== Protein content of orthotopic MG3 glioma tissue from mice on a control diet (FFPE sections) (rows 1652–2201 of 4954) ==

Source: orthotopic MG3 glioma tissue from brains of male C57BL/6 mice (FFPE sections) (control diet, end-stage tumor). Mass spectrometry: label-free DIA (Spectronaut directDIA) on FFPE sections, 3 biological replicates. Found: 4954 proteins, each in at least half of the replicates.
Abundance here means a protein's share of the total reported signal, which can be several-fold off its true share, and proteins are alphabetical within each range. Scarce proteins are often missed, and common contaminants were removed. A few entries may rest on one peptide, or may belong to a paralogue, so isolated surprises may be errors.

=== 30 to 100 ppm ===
Abcd3
Abcf1
Abcf2
Abi1
Abr
Acaca
Acad8
Acbd3
Aco1
Acot2
Acot9
Acp2
Acsl1
Acsm1
Actbl2
Actl6a
Adgrl3
Ado
Adss2
Afap1l2
Afg1l
Ahcyl1
Aimp2
Akr1c6
Aldh3a2
Ampd2
Anks1b
Anxa11
Ap3b2
Ap3d1
App
Aqp4
Arf6
Arfgap2
Arhgdib
Arhgef7
Arl2
Arpin
Arpp19
Arrb1
Atat1
Atl3
Atox1
Atp1a4
Atp6v1g1
Atxn2l
Bag2
Bax
Bckdk
Bclaf1
Bphl
Bsn
Bst2
Bud31
C1qa
Ca3
Cadm1
Cap2
Carhsp1
Carnmt1
Casp3
Cbfb
Ccdc6
Cck
Ccnd1
Cd200
Cd44
Cd47
Cdc37
Cdc73
Cdipt
Cdk1
Cds2
Ces1c
Cfdp1
Cfl2
Chmp1a
Chmp2a
Chmp3
Chordc1
Clasp2
Clip1
Cnot1
Cnpy4
Coasy
Col6a2
Cops2
Cp
Cpe
Cpne1
Cpox
Cpsf7
Cpt1a
Crip1
Csk
Cspg5
Ctbp2
Ctps1
Ctsa
Ctsc
Cul1
Cul3
Cwc15
Cyb5a
Cyth1
Czib
Dab2ip
Dag1
Dazap1
Dbi
Dbt
Dcakd
Dctn1
Dctn4
Dctn6
Ddt
Decr2
Dek
Derl1
Dhrs4
Dhx30
Dkc1
Dlgap1
Dmgdh
Dmtn
Dnajc10
Dnm3
Dpm1
Dpp3
Dpp6
Dpy30
Dr1
Drg1
Dusp3
Dync1i1
Ech1
Eif1a
Eif2a
Eif5b
Elavl2
Elavl4
Elp2
Elp3
Emc3
Emc4
Eml1
Eny2
Ephx1
Ephx2
Epn2
Eps8
Erap1
Ergic1
Ermp1
Ethe1
Exosc4
Fahd2a
Fam120c
Fam136a
Fam3c
Fam98b
Fbp1
Fbxo43
Fen1
Fgb
Fhit
Fis1
Fkbp7
Fmo5
Fundc2
Fxyd6
Fxyd7
Galk1
Galk2
Galnt2
Gart
Gatd1
Gatm
Gba1
Get4
Gfus
Git1
Glrx
Glrx5
Gltp
Gm2a
Gmppb
Gmpr
Gna13
Gnaz
Gng3
Gng4
Gnmt
Gpaa1
Gpc1
Gpr158
Gpt
Gpx7
Gria2
Grin1
Grin2b
Grk2
Grpel1
Gspt2
Gsr
Gsta2
Gstm2
Gstt1
Gstz1
Gtf2f2
Gtf2h4
Gtpbp1
Guk1
Gusb
Hbb-b2
Hcfc1
Hdgfl2
Hdhd3
Hexa
Hibadh
Hint2
Hm13
Hmgb3
Hmgcl
Hmgn5
Hnrnpul1
Hook3
Hpd
Hsd17b8
Hspa12a
Hspa13
Hspa14
Hspb1
Iars2
Idi1
Ifi211
Ifi35
Igbp1
Ighv1-62-3/Ighv1-72
Igkc
Impa1
Impdh1
Inpp5f
Ipo9
Isca2
Isoc1
Ist1
Itpka
Jpt2
Jup
Kcna1/Kcna3/Kcna2
Kcnab2
Khdrbs3
Kif5c
Krtcap2
Lactb2
Lamp1
Lamtor1
Lancl2
Larp1
Lgals3
Lgi1
Lims1
Lingo1
Lman2l
Lmf2
Lnpk
Lpcat1
Lrp1b
Lrrc4b
Lrsam1
Lsm12
Lsm8
Luc7l
Lxn
Lyz1
Macf1
Macroh2a2
Man2b1
Map1s
Map7d1
Mcm4
Mcm5
Mcm7
Mcu
Me2
Mfap1a/Mfap1b
Mgll
Mgst3
Mia3
Mlf2
Mob1b/Mob1a
Mogs
Mpc2
Mpp1
Mpp2
Mpst
Mrpl14
Mrpl46
Mrps23
Mrps24
Mta2
Mta3
Mtcl3
Mtfp1
Mtnd4
Mtx1
Mug1
Myadm
Myo18a
Myo6
Naa15
Naa50
Nap1l4
Naxd
Naxe
Ncam2
Ncbp1
Ndrg3
Ndufa10
Ndufa3
Ndufab1
Ndufaf2
Ndufb4
Ndufb7
Ndufb9
Ndufs5
Nebl
Nedd4
Nefl
Negr1
Nfia
Nfs1
Nfu1
Niban2
Nid1
Nif3l1
Nme3
Nmi
Nmt1
Nmt2
Nol3
Nolc1
Nomo1
Nop16
Npepl1
Npm3
Nptxr
Nt5c
Nudt2
Numa1
Ogt
Olig2
Omg
Omp
Otc
Otud6a
P01864 Ig gamma-2A chain C region secreted form
P3h1
Pacs1
Pak2
Parp1
Pbdc1
Pbk
Pcca
Pccb
Pdcd4
Pdcd5
Pdcd6ip
Pea15
Pfdn1
Pgm2
Pgrmc2
Phactr1
Phf24
Phf5a
Phyhip
Phyhipl
Pin4
Pip5k1c
Pitpna
Plaa
Pld4
Plxnb2
Pnpo
Poldip3
Pole3
Ppic
Ppih
Ppm1g
Ppp1cb
Ppp1cc
Ppp1r12a
Ppp1r2
Ppp2r5e
Ppp6r3
Preb
Prex1
Prkar2a
Prkcg
Prnp
Prrc2c
Prxl2a
Psmd7
Ptgr3
Ptk2
Ptn
Ptpn1
Ptpn11
Ptrh2
Pycr2
Pym1
Rab12
Rab3b
Rab5b
Rab9a
Rabl2
Rac2
Rad21
Ranbp3
Rap1b
Rasa3
Rbbp9
Rbm17
Rbx1
Rcn2
Rheb
Rhot1
Rida
Rigi
Rnpep
Rogdi
Rpp25l
Rpp30
Rps29
Rtn3
RTRAF
S100a1
S100a13
S100a16
Samhd1
Scamp1
Scfd1
Scp2
Sec13
Sec23ip
Sec61g
Sephs1
Sephs2
Septin6
Serpina1a/Serpina1c
Serpina1b
Serpinb6
Serpinh1
Sf3a2
Sf3b4
Sfxn5
Sh3glb1
Shmt1
Skic8
Slc17a7
Slc1a3
Slc1a4
Slc25a18
Slc32a1
Sltm
Smap1
Smarca5
Smarcc1
Smpd2
Smu1
Snap23
Snrnp40
Snx6
Son
Sox10
Spag9
Spcs2
Spr
Sptb
Srcin1
Srp54
Srp68
Srp9
Srrm1
Ssbp1
Ssr3
Stat3
Stoml2
Suclg2
Surf4
Syne2
Syngap1
Syngr2
Synpo
Thop1
Tia1
Timm22
Timm50
Timm8b
Timm9
Tjp2
Tln2
Tm9sf4
Tmco1
Tmed4
Tmem165
Tmem30a
Tmem43
Tmsb4x
Tmt1b
Tmx1
Tnc
Tomm20
Tomm40
Tpd52
Tpm2
Tppp3
Tprg1l
Trappc4
Trim3
Trmt61a
Trnt1
Tsr2
Ttr
Tusc3
Ubl4a
Ubqln1
Uchl5
Ufd1
Usp13
Usp7
Vasp
Vdac3
Vgf
Vps26a
Vta1
Wasf2
Wdr18
Wdr37
Wfs1
Wipf1
Xdh
Xpnpep1
Xpo4
Xpo5
Xpot
Zc3h15
Zfr
Zranb2